SCP2 domain-containing protein (GLYMA_17G242300), Glycine max

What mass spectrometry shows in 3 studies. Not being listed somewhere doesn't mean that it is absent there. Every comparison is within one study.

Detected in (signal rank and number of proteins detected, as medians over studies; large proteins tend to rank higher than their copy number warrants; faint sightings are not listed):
* root	#2200 of 5500 (1 study)
* alternative protein food	#2300 of 4300 (1 study)
* leaf	#3400 of 7200 (1 study)